== Escherichia coli glcC, Glc operon transcriptional activator [P0ACL5] ==

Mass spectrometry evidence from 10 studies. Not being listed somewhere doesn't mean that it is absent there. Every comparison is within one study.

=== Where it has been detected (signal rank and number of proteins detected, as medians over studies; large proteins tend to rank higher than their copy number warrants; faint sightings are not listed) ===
cultured cells [no. 1500 of 2500 (7 studies, 1300 to 1700)]

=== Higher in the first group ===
Escherichia coli K-12 MG1655 cells grown in Gutnick minimal medium and nitrogen-starved for 24 h | hfq deletion vs wild type | 1.3x (n=3)
Escherichia coli K-12 MG1655 cultures | 5x rnpA49 amplification vs rnpA49 parent, both at 30 C | 1.6x (n=2)
Escherichia coli BLR(DE3) cells grown in Luria Bertani broth | stationary phase (22 h) vs exponential phase (3 h) | 15x (n=5)

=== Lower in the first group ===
Escherichia coli ATCC 25922 grown to early stationary phase in Mueller-Hinton broth | nitroxoline-resistant mutant M10 vs wild type | 1.6x (n=4)
Escherichia coli K-12 MG1655 cultures | lon E240K suppressor vs rnpA49 parent, both at 30 C | 2.9x (n=2)
Escherichia coli K-12 MG1655 cultures | lon E240K suppressor vs rnpA49 parent, both at 40 C | 4.6x (n=2)
Escherichia coli ATCC 25922 cells grown in LB to early stationary phase | corramycin (0.125x MIC) vs DMSO | 5.6x (n=4)